CALU, Calumenin in Macaca fascicularis

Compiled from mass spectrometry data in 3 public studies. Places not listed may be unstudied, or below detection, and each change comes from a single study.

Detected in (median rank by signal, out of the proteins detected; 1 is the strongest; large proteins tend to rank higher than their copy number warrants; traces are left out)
* cerebral cortex — #1100 of 5300 (1 study)
* spinal cord — #1700 of 5200 (1 study)
* liver — #1900 of 4300 (1 study)

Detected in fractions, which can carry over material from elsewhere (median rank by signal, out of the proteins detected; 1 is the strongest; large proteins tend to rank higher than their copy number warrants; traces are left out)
* cerebral cortex, synaptosomes — #430 of 7900 (1 study)